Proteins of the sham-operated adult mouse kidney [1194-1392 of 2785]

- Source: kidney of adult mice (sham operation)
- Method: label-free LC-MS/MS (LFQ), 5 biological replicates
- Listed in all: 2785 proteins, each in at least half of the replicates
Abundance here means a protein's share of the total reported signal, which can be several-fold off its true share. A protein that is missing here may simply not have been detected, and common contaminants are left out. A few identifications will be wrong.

Dync1i2 [O88487]: 59 ppm; Pgm3 [Q9CYR6]: 59 ppm; Actr1a [P61164]: 58 ppm; Mme [Q61391]: 58 ppm; Psmc4 [P54775]: 58 ppm; Calu [O35887]: 58 ppm; Snx1 [Q9WV80]: 57 ppm; Strap [Q9Z1Z2]: 57 ppm; Pmpcb [Q9CXT8]: 57 ppm; Slc33a1 [Q99J27]: 57 ppm; Slc26a1 [P58735]: 57 ppm; Coq5 [Q9CXI0]: 57 ppm; Gmps [Q3THK7]: 56 ppm; Pgrmc1 [O55022]: 56 ppm; Ak1 [Q9R0Y5]: 56 ppm; Echdc1 [Q9D9V3]: 56 ppm; Agpat3 [Q9D517]: 56 ppm; Etf1 [Q8BWY3]: 56 ppm; Tmed4 [Q8R1V4]: 56 ppm; Snrpd3 [P62320]: 56 ppm; Slc7a8 [Q9QXW9]: 56 ppm; Cenpv [Q9CXS4]: 55 ppm.
Septin2 [P42208]: 55 ppm; Pgls [Q9CQ60]: 55 ppm; Slirp [Q9D8T7]: 55 ppm; Prps2 [Q9CS42]: 55 ppm; Septin11 [Q8C1B7]: 55 ppm; Uap1 [Q91YN5]: 55 ppm; Fkbp2 [P45878]: 55 ppm; Ghitm [Q91VC9]: 55 ppm; Tfam [P40630]: 55 ppm; Slco1a6 [Q99J94]: 55 ppm; Flot2 [Q60634]: 55 ppm; Grk2 [Q99MK8]: 55 ppm; Tsfm [Q9CZR8]: 54 ppm; Psmd12 [Q9D8W5]: 54 ppm; Psmb3 [Q9R1P1]: 54 ppm; Bcat1 [P24288]: 54 ppm; Galk1 [Q9R0N0]: 53 ppm; Krt18 [P05784]: 53 ppm; Nt5e [Q61503]: 53 ppm; Arl8a [Q8VEH3]: 53 ppm; Otub1 [Q7TQI3]: 53 ppm; Ehd3 [Q9QXY6]: 53 ppm.
Dnaja3 [Q99M87]: 52 ppm; Nqo1 [Q64669]: 52 ppm; Caprin1 [Q60865]: 52 ppm; Cltb [Q6IRU5]: 52 ppm; Timm9 [Q9WV98]: 52 ppm; Coq8a [Q60936]: 52 ppm; Cops4 [O88544]: 51 ppm; Eif2s2 [Q99L45]: 51 ppm; Timm13 [P62075]: 51 ppm; S100a10 [P08207]: 51 ppm; Stard10 [Q9JMD3]: 51 ppm; Pxn [Q8VI36]: 51 ppm; S100a6 [P14069]: 51 ppm; Pycr3 [Q9DCC4]: 51 ppm; Itpr1 [P11881]: 51 ppm; Slc6a19 [Q9D687]: 50 ppm; Pfkp [Q9WUA3]: 50 ppm; Mtrex [Q9CZU3]: 50 ppm; Psmd5 [Q8BJY1]: 50 ppm; Cdh1 [P09803]: 50 ppm; Pgp [Q8CHP8]: 50 ppm; Irgm1 [Q60766]: 49 ppm.
Snx12 [O70493]: 49 ppm; Atic [Q9CWJ9]: 49 ppm; Gstt3 [Q99L20]: 49 ppm; Myo18a [Q9JMH9]: 49 ppm; Nme3 [Q9WV85]: 49 ppm; Crnkl1 [P63154]: 49 ppm; Eif4a3 [Q91VC3]: 49 ppm; Snx6 [Q6P8X1]: 48 ppm; Pcbp2 [Q61990]: 48 ppm; Erp29 [P57759]: 48 ppm; Glrx5 [Q80Y14]: 48 ppm; RTRAF [Q9CQE8]: 48 ppm; Col15a1 [O35206]: 48 ppm; Plaa [P27612]: 48 ppm; Nherf2 [Q9JHL1]: 47 ppm; Akr1b10 [D3Z494]: 47 ppm; Cd151 [O35566]: 47 ppm; Rab8a [P55258]: 47 ppm; Apcs [P12246]: 46 ppm; Col4a3 [Q9QZS0]: 46 ppm; Lyrm4 [Q8K215]: 46 ppm; Dad1 [P61804]: 46 ppm.
Mars1 [Q68FL6]: 46 ppm; As3mt [Q91WU5]: 46 ppm; Rab21 [P35282]: 46 ppm; Npepl1 [Q6NSR8]: 46 ppm; Lin7c [O88952]: 45 ppm; Prpf19 [Q99KP6]: 45 ppm; Tmem33 [Q9CR67]: 45 ppm; 1600014C10Rik [Q8WUR0]: 45 ppm; Acp1 [Q9D358]: 45 ppm; Hdhd2 [Q3UGR5]: 45 ppm; Mix23 [Q8R3Q6]: 45 ppm; Cndp1 [Q8BUG2]: 45 ppm; Ap1m1 [P35585]: 44 ppm; Mcur1 [Q9CXD6]: 44 ppm; Ppp1cb [P62141]: 44 ppm; Treh [Q9JLT2]: 44 ppm; Add1 [Q9QYC0]: 44 ppm; Ace2 [Q8R0I0]: 44 ppm; Vapb [Q9QY76]: 44 ppm; Srsf6 [Q3TWW8]: 44 ppm; Tspo [P50637]: 44 ppm; Pafah1b2 [Q61206]: 44 ppm.
Isoc1 [Q91V64]: 44 ppm; Dnm1l [Q8K1M6]: 43 ppm; Mtch1 [Q791T5]: 43 ppm; Eloc [P83940]: 43 ppm; Rbmxl1 [Q91VM5]: 43 ppm; Sec61b [Q9CQS8]: 43 ppm; Sec23b [Q9D662]: 43 ppm; Srpk1 [O70551]: 43 ppm; Clpx [Q9JHS4]: 43 ppm; Mup20 [Q5FW60]: 43 ppm; Slc43a2 [Q8CGA3]: 43 ppm; Abce1 [P61222]: 42 ppm; Rbm47 [Q91WT8]: 42 ppm; Fau [P62862]: 42 ppm; Tmod3 [Q9JHJ0]: 42 ppm; Hsdl2 [Q2TPA8]: 42 ppm; Slc35a3 [E9Q3V2]: 42 ppm; Ap2a1 [P17426]: 42 ppm; Mtatp6 [P00848]: 42 ppm; Bpgm [P15327]: 42 ppm; Vps26a [P40336]: 42 ppm; Nap1l4 [Q78ZA7]: 42 ppm.
S100a1 [P56565]: 42 ppm; Pfkl [P12382]: 42 ppm; Gnas [Q6R0H7]: 41 ppm; Xpo1 [Q6P5F9]: 41 ppm; Coro7 [Q9D2V7]: 41 ppm; Capza1 [P47753]: 41 ppm; Bzw1 [Q9CQC6]: 41 ppm; Ca3 [P16015]: 41 ppm; Abcb7 [Q61102]: 41 ppm; Vwa5a [Q99KC8]: 41 ppm; Hars1 [Q61035]: 41 ppm; Atp2b1 [G5E829]: 41 ppm; Snrpd2 [P62317]: 41 ppm; Chpt1 [Q8C025]: 41 ppm; Abcb8 [Q9CXJ4]: 41 ppm; Sfn [O70456]: 41 ppm; Mrpl23 [O35972]: 41 ppm; Adsl [P54822]: 40 ppm; G6pdx [Q00612]: 40 ppm; Ppic [P30412]: 40 ppm; Orm1 [Q60590]: 40 ppm; Cope [O89079]: 40 ppm.
Prkar2a [P12367]: 40 ppm; Ppa1 [Q9D819]: 40 ppm; Ndufaf1 [Q9CWX2]: 39 ppm; Snap23 [O09044]: 39 ppm; FAM120A [Q6A0A9]: 39 ppm; Vars1 [Q9Z1Q9]: 39 ppm; Tm9sf3 [Q9ET30]: 39 ppm; Metap1 [Q8BP48]: 39 ppm; Ttc36 [Q8VBW8]: 39 ppm; Rras [P10833]: 39 ppm; Metap2 [O08663]: 39 ppm; Dlg1 [Q811D0]: 39 ppm; Slc25a51 [Q5HZI9]: 39 ppm; Eif3d [O70194]: 39 ppm; Tfg [Q9Z1A1]: 39 ppm; Fus [P56959]: 39 ppm; Pygb [Q8CI94]: 38 ppm; Ube2d3 [P61079]: 38 ppm; Cnn3 [Q9DAW9]: 38 ppm; Pex14 [Q9R0A0]: 38 ppm; Rdh16 [O54909]: 38 ppm; Rplp1 [P47955]: 38 ppm.
Khdrbs1 [Q60749]: 38 ppm; Rtn4 [Q99P72]: 38 ppm; Slc25a21 [Q8BZ09]: 37 ppm; Dctn1 [O08788]: 37 ppm; Adss2 [P46664]: 37 ppm; Dnajc3 [Q91YW3]: 37 ppm; Rap1a [P62835]: 37 ppm; Npl [Q9DCJ9]: 37 ppm; Pitpna [P53810]: 37 ppm; Rmdn1 [Q9DCV4]: 37 ppm; Upf1 [Q9EPU0]: 37 ppm; Bcl2l13 [P59017]: 37 ppm; Ttc38 [A3KMP2]: 37 ppm; Hpcal1 [P62748]: 37 ppm; Pdcd6 [P12815]: 37 ppm; Tsn [Q62348]: 36 ppm; Scpep1 [Q920A5]: 36 ppm; Syne1 [Q6ZWR6]: 36 ppm; Nap1l1 [P28656]: 36 ppm; Fggy [A2AJL3]: 36 ppm; Gars1 [Q9CZD3]: 36 ppm; Slc5a12 [Q49B93]: 36 ppm.
Add3 [Q9QYB5]: 36 ppm.